Homo sapiens RAC-beta serine/threonine-protein kinase (AKT2) (entries 1 to 233 of 466)

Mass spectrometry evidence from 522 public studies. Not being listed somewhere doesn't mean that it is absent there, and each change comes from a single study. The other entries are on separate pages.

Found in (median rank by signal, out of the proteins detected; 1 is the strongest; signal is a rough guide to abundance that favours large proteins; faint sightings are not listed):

* Panc-1 cells | rank 600 of 5600 (8 studies, middle half 400 to 700)
* A549 cells (Homo sapiens with Simian adenovirus Y25 with Severe acute respiratory syndrome coronavirus 2) | rank 1200 of 6400 (1 study)
* mesangial cells | rank 1300 of 6800 (1 study)
* synovial membrane | rank 1300 of 7000 (1 study)
* HPAC cells | rank 1300 of 6100 (1 study)
* cultured adipocytes | rank 1300 of 6000 (1 study)
* MCF7 and T47D cells | rank 1500 of 7400 (1 study)
* PANC-1 and stellate cell co-culture | rank 870 of 2200 (1 study)
* renal proximal tubular epithelial cells (Homo sapiens with BK polyomavirus) | rank 1600 of 7500 (1 study)
* pleura | rank 1400 of 5500 (1 study)
* platelets | rank 1100 of 3300 (6 studies, 950 to 1400)
* iPSC-derived retinal pigment epithelium | rank 1700 of 7600 (1 study)
* blood platelets | rank 1000 of 2600 (4 studies, 730 to 1300)
* OCI-Ly1 cells | rank 1800 of 7900 (1 study)
* renal proximal tubular epithelial cells | rank 1700 of 7500 (1 study)
* retinal pigment epithelium | rank 1700 of 7100 (1 study)
* mammary epithelial and breast cancer cell lines | rank 1400 of 4300 (1 study)
* BJ fibroblasts | rank 1100 of 2500 (1 study)
* Huh7 cells (Homo sapiens with MERS coronavirus) | rank 1900 of 6900 (1 study)
* Hs 578T cells | rank 1700 of 5500 (1 study)
* MM.1S cells | rank 2000 of 7000 (3 studies, 2000 to 2400)
* NIH:OVCAR-3 cells | rank 1700 of 4900 (1 study)
* differentiated neural progenitor cells | rank 1800 of 5900 (1 study)
* Flp-In 293 cells | rank 2200 of 7700 (1 study)
* adipocytes | rank 1500 of 3700 (2 studies, 1100 to 1900)
* NALM-6 cells | rank 2200 of 8100 (1 study)
* K029A cells | rank 2000 of 6600 (1 study)
* soleus muscle | rank 1700 of 4700 (2 studies, 1400 to 2100)
* 2-cell embryo | rank 2000 of 6100 (1 study)
* TEX cells | rank 2100 of 6800 (1 study)
* MRC-5 cells | rank 2000 of 5900 (1 study)
* JeKo-1 cells | rank 1900 of 5500 (1 study)
* 22Rv1 cells | rank 2200 of 7000 (2 studies, 2100 to 2200)
* mammary xenograft tumor (Homo sapiens with Mus musculus) | rank 2300 of 8100 (1 study)
* MRC-5 cells (Homo sapiens with Simian adenovirus Y25 with Severe acute respiratory syndrome coronavirus 2) | rank 2000 of 5900 (1 study)
* OVCAR-3 cells | rank 2400 of 8700 (2 studies, 1400 to 3500)
* A549-hACE2 cells | rank 2200 of 6700 (1 study)
* A549-hACE2 cells (Homo sapiens with Severe acute respiratory syndrome coronavirus 2) | rank 2200 of 6700 (1 study)
* THP-1 macrophages (Homo sapiens with Vaccinia virus) | rank 2300 of 7200 (1 study)
* HFFF-TERT fibroblasts | rank 2300 of 6900 (2 studies, 2200 to 2300)
* A549-ACE2 cells (Homo sapiens with Severe acute respiratory syndrome coronavirus 2) | rank 2100 of 6000 (2 studies, 1700 to 2600)
* pancreas | rank 2200 of 6400 (2 studies, 1200 to 3200)
* KM12C cells | rank 2300 of 6800 (1 study)
* KM12SM cells | rank 2300 of 6700 (1 study)
* thoracic aorta | rank 2300 of 6800 (1 study)
* HFFF-TERT fibroblasts (Homo sapiens with Vaccinia virus) | rank 2300 of 6900 (2 studies)
* SW620 cells | rank 2300 of 6800 (3 studies, 1900 to 4500)
* A549 cells | rank 2300 of 6500 (22 studies, middle half 1800 to 2800)
* LNCaP AI cells | rank 2300 of 6700 (1 study)
* A549-ACE2 cells | rank 2200 of 6000 (2 studies, 1800 to 2600)
* mesenchymal stem cells | rank 2400 of 6900 (2 studies, 1600 to 3200)
* iPSC-derived astrocytes (Homo sapiens with JC polyomavirus) | rank 2500 of 7600 (1 study)
* Burkitt lymphoma tumor | rank 2000 of 4900 (1 study)
* T-ALL cells | rank 2500 of 7500 (1 study)
* fibroblasts (Homo sapiens with Murine respirovirus) | rank 2500 of 7300 (1 study)
* germinal vesicle oocytes | rank 2300 of 6000 (1 study)
* A549 cells (Homo sapiens with Influenza A virus) | rank 2500 of 7100 (4 studies, 1700 to 3200)
* SW1990 cells | rank 2500 of 7000 (1 study)
* UM-UC-3 cells | rank 2200 of 5200 (1 study)
* HL-60 cells | rank 2300 of 5900 (1 study)
* kidney tubular epithelial cells | rank 2900 of 9200 (1 study)
* subcutaneous adipose tissue | rank 2100 of 4800 (2 studies, 1500 to 2700)
* A549 cells (Homo sapiens with Influenza B virus) | rank 2300 of 5300 (1 study)
* T-REx-293 cells | rank 2600 of 7100 (2 studies, 1900 to 3300)
* LX-2 cells | rank 2700 of 7300 (2 studies, 2400 to 2900)
* urothelial cells | rank 2700 of 7500 (1 study)
* SKOV3-IP1 cells | rank 2500 of 6300 (1 study)
* Jurkat cells | rank 2600 of 7100 (10 studies, middle half 2300 to 3000)
* urothelial cells (Homo sapiens with BK polyomavirus) | rank 2700 of 7500 (1 study)
* A549 cells (Homo sapiens with Human adenovirus C serotype 5) | rank 2300 of 5600 (1 study)
* BT-549 cells | rank 2400 of 5900 (4 studies, 1300 to 4000)
* SEM cells | rank 2900 of 8100 (1 study)
* BxPC-3 cells | rank 1800 of 3400 (2 studies, 1800 to 1900)
* skeletal muscle | rank 1900 of 3600 (6 studies, 1100 to 2000)
* QH cells | rank 1900 of 3500 (1 study)
* VCaP cells | rank 2500 of 6300 (2 studies, 1500 to 3500)
* skin organoid epidermis | rank 2700 of 7100 (1 study)
* thyroid gland | rank 2100 of 4000 (1 study)
* CD4+CCR6+ T cells | rank 2300 of 5000 (1 study)
* iPSC-derived macrophages | rank 3100 of 9100 (1 study)
* peripheral blood mononuclear cells | rank 2600 of 6300 (3 studies, 1200 to 3200)
* BJ-5ta cells | rank 2600 of 6400 (1 study)
* TIG-3 cells | rank 2700 of 6700 (1 study)
* fibroblasts | rank 2800 of 7300 (3 studies, 2400 to 4700)
* Ewing sarcoma xenograft tumors (Homo sapiens with Mus musculus) | rank 2500 of 5600 (1 study)
* foreskin fibroblasts | rank 2800 of 7200 (1 study)
* HEK293 Flp-In cells | rank 3100 of 8400 (1 study)
* articular chondrocytes | rank 2800 of 7200 (1 study)
* head and neck squamous cell carcinoma tumor | rank 3200 of 9200 (1 study)
* SW480 cells | rank 3000 of 8200 (4 studies, 1700 to 4800)
* SU.86.86 cells | rank 3000 of 7900 (1 study)
* skin-derived mast cells | rank 2100 of 4100 (1 study)
* pancreatic cancer cells | rank 2800 of 7000 (2 studies, 1600 to 4100)
* parietal cortex | rank 2100 of 3700 (1 study)
* HEK293A cells | rank 2200 of 4400 (1 study)
* OPM-2 cells | rank 3100 of 8100 (1 study)
* HEK293T cells | rank 2900 of 7200 (15 studies, middle half 2400 to 4200)
* A549-ACE2 cells (Homo sapiens with Severe acute respiratory syndrome-related coronavirus) | rank 2600 of 5700 (1 study)
* U1 cells (Homo sapiens with Human immunodeficiency virus 1) | rank 2700 of 6400 (1 study)
* MFM223 and MDA-MB-231 cells | rank 2900 of 6900 (1 study)
* hepatocyte spheroids | rank 2100 of 3700 (1 study)
* BLM cells | rank 3100 of 7700 (1 study)
* T2 cells | rank 2400 of 4700 (1 study)
* MEL202 R625G-DEG cells | rank 3100 of 7900 (1 study)
* MCF-7 cells | rank 2900 of 6700 (16 studies, middle half 2700 to 3400)
* hepatocytes | rank 2400 of 4500 (5 studies, 2100 to 2900)
* SK-MEL-147 cells | rank 3200 of 8000 (1 study)
* Ewing sarcoma cells | rank 3100 of 7300 (1 study)
* AGS cells | rank 2600 of 5300 (3 studies, 2500 to 3100)
* MDA-MB-231 cells | rank 3000 of 6600 (11 studies, middle half 2400 to 4000)
* dermal fibroblasts | rank 2700 of 5700 (5 studies, 1900 to 3700)
* breast tumor | rank 3000 of 6700 (1 study)
* QBI-293 cells | rank 3100 of 7000 (1 study)
* liver | rank 2600 of 5000 (10 studies, middle half 2300 to 3000)
* Calu-3 cells (Homo sapiens with Severe acute respiratory syndrome coronavirus 2) | rank 3200 of 7400 (4 studies, 1000 to 4300)
* ARPE-19 cells | rank 3000 of 6600 (2 studies, 2600 to 3400)
* ovarian carcinoma | rank 2500 of 4400 (1 study)
* GP2d cells | rank 2900 of 6200 (1 study)
* neutrophils | rank 2600 of 5000 (1 study)
* LS174T cells | rank 2900 of 6000 (1 study)
* thymus | rank 2100 of 3100 (1 study)
* NCI-H292 cells | rank 2900 of 6000 (1 study)
* synovial fibroblasts | rank 2900 of 6000 (1 study)
* SK-MEL-28 cells | rank 3900 of 11000 (1 study)
* low-density neutrophils | rank 2200 of 3200 (1 study)
* DAOY cells | rank 2900 of 5900 (2 studies)
* sperm | rank 3100 of 6800 (2 studies, 2300 to 4000)
* THP-1 macrophages | rank 3000 of 6300 (2 studies, 2200 to 3900)
* U-937 cells | rank 2900 of 5800 (5 studies, 2200 to 4000)
* JJN-3 cells | rank 3500 of 8400 (1 study)
* tumor | rank 3000 of 6200 (1 study)
* KBM-7 cells | rank 3400 of 7500 (1 study)
* 1BR3-hTERT cells | rank 3300 of 7400 (1 study)
* WM239A cells | rank 3300 of 7200 (1 study)
* imBMEP-A cells | rank 2300 of 3500 (1 study)
* HEK293 cells | rank 3300 of 7100 (28 studies, middle half 2600 to 3500)
* ovarian clear cell carcinoma cells | rank 3100 of 6100 (1 study)
* myocardium | rank 3000 of 6000 (1 study)
* heart left ventricle | rank 3200 of 6800 (2 studies)
* BT-20 cells | rank 3500 of 8100 (1 study)
* U2OS cells | rank 3400 of 7400 (9 studies, middle half 3100 to 3800)
* organotypic epidermis | rank 3200 of 6700 (1 study)
* H1299 cells | rank 3400 of 7500 (2 studies, 2700 to 4100)
* cultured cancer cells | rank 3600 of 8300 (1 study)
* HCCLM3 cells | rank 3000 of 5800 (1 study)
* LP-1 cells | rank 3600 of 8100 (1 study)
* metastatic pancreatic ductal adenocarcinoma tumor | rank 3300 of 7000 (1 study)
* OE33 cells | rank 2400 of 3700 (1 study)
* OVCAR-8 cells | rank 3200 of 6600 (1 study)
* U-87 MG cells | rank 3500 of 7900 (2 studies, 3000 to 4000)
* colon | rank 2800 of 4800 (3 studies, 1600 to 4500)
* embryonic stem cells | rank 3600 of 8100 (4 studies, 2800 to 4800)
* Caco-2 cells (Homo sapiens with Severe acute respiratory syndrome coronavirus 2) | rank 3400 of 7400 (1 study)
* GAMG cells | rank 3400 of 7000 (2 studies, 3100 to 3600)
* primary hepatocytes | rank 3000 of 5400 (2 studies, 2800 to 3200)
* HT-29 cells | rank 3700 of 8300 (4 studies, 2600 to 4700)
* COR-L24 cells | rank 3700 of 8500 (1 study)
* Merkel cell carcinoma xenograft tumor (Homo sapiens with Mus musculus) | rank 4200 of 11000 (1 study)
* pancreatic tumor | rank 3700 of 8200 (2 studies, 3600 to 3800)
* meibomian gland carcinoma cells | rank 2500 of 3800 (1 study)
* LM3 cells | rank 2900 of 5300 (1 study)
* RC-K8 cells | rank 3600 of 7800 (1 study)
* BT-474 cells | rank 3200 of 6100 (3 studies, 3000 to 3600)
* DLD-1 cells | rank 3800 of 8900 (3 studies, 3000 to 4500)
* pancreatic stroma | rank 3000 of 5300 (1 study)
* breast | rank 3200 of 5900 (1 study)
* T cells | rank 3100 of 5400 (1 study)
* SaOS-2 cells | rank 3500 of 7000 (1 study)
* A375R cells | rank 3100 of 5600 (1 study)
* CHME3 cells | rank 2600 of 3800 (1 study)
* pancreatic neuroendocrine neoplasm | rank 3500 of 7000 (1 study)
* PC-3 cells | rank 3600 of 7500 (5 studies, 2600 to 4500)
* HMy2.C1R cells | rank 3700 of 7700 (1 study)
* SNU-423 cells | rank 3400 of 6600 (1 study)
* Flp-In T-REx 293 cells | rank 3800 of 8300 (1 study)
* RKO cells | rank 3600 of 7300 (3 studies, 3500 to 3600)
* K562 cells | rank 3300 of 6200 (15 studies, middle half 2400 to 4000)
* vertebra bone marrow | rank 3100 of 5400 (1 study)
* Ramos cells | rank 3400 of 6700 (2 studies, 3200 to 3700)
* LS180 cells | rank 4400 of 11000 (1 study)
* colorectal cancer organoids | rank 3400 of 6400 (1 study)
* medulloblastoma tumor | rank 3800 of 8300 (1 study)
* HT-1080 cells | rank 3400 of 6600 (4 studies, 1300 to 3800)
* A2780 cells | rank 3700 of 7600 (2 studies, 3500 to 3800)
* A375 cells | rank 3400 of 6500 (8 studies, middle half 3100 to 3700)
* NCI-H929 cells | rank 3900 of 8500 (1 study)
* iPSC-derived neural cells | rank 3900 of 8300 (1 study)
* HFF-1 cells | rank 3600 of 7200 (2 studies, 3200 to 4000)
* U251 cells | rank 3400 of 6500 (2 studies, 3300 to 3600)
* trophectoderm-like cells | rank 4000 of 8600 (1 study)
* cancer-associated fibroblasts | rank 3500 of 6700 (2 studies, 3300 to 3700)
* MDA-MB-468 cells | rank 4000 of 8800 (2 studies)
* TT cells | rank 3900 of 8100 (1 study)
* Hep3B2.1-7 cells | rank 3500 of 6600 (1 study)
* MDA-MB-415 cells | rank 2700 of 4000 (1 study)
* skin | rank 3000 of 5000 (2 studies, 2800 to 3300)
* liver spheroids | rank 3300 of 5900 (1 study)
* lung | rank 4300 of 9800 (2 studies, 4000 to 4600)
* exocrine pancreas parenchyma | rank 3300 of 5900 (1 study)
* hTERT RPE-1 cells | rank 3900 of 7800 (2 studies, 3600 to 4100)
* glioblastoma cells | rank 3700 of 7200 (3 studies, 3300 to 4200)
* cultured breast cell line | rank 3600 of 6900 (1 study)
* ovarian tumor | rank 3800 of 7300 (3 studies, 2800 to 4400)
* cerebral organoids | rank 3900 of 7700 (2 studies, 3100 to 4600)
* Huh7 cells | rank 3800 of 7600 (5 studies, 2100 to 4800)
* blood neutrophils | rank 2900 of 4300 (3 studies, 2300 to 3000)
* embryoid bodies | rank 3800 of 7200 (1 study)
* MOLT-4 cells | rank 3300 of 5600 (2 studies, 2600 to 4000)
* bone marrow mesenchymal stromal cells | rank 3400 of 5800 (1 study)
* NCI-H2030 cells | rank 3600 of 6500 (2 studies, 3300 to 3900)
* MCF10A cells | rank 3800 of 7200 (5 studies, 1900 to 4300)
* osteoblasts | rank 3800 of 7100 (1 study)
* LS1034 cells | rank 4000 of 7900 (1 study)
* hepatic stellate cells | rank 3600 of 6400 (1 study)
* HMC3 cells | rank 4100 of 8200 (1 study)
* 1321N1 cells | rank 4700 of 11000 (1 study)
* iPSC-derived cardioids | rank 3100 of 4600 (1 study)
* kidney | rank 3000 of 4500 (1 study)
* stem cell-derived cerebral organoids | rank 3400 of 5600 (1 study)
* cervical squamous cell carcinoma cells | rank 3600 of 6300 (1 study)
* A673 cells | rank 3600 of 6300 (1 study)
* hESC-derived organoids | rank 3900 of 7200 (1 study)
* Caco-2 cells | rank 3800 of 7100 (2 studies, 3300 to 4300)
* LNCaP cells | rank 3700 of 6400 (4 studies, 2400 to 5200)
* skin fibroblasts | rank 3100 of 4500 (3 studies, 2700 to 3800)
* OCI-AML2 cells | rank 3300 of 5200 (2 studies, 2700 to 3900)
* esophagus | rank 3500 of 6000 (1 study)
* bronchial epithelial cells | rank 3400 of 5500 (1 study)
* OECM-1 cells | rank 3700 of 6700 (1 study)
* A431 cells | rank 4100 of 7900 (1 study)
* memory T cells | rank 3400 of 5500 (1 study)
* Huh7 cells (Homo sapiens with SARS coronavirus) | rank 3700 of 6500 (1 study)
* 293T cells | rank 4000 of 7600 (1 study)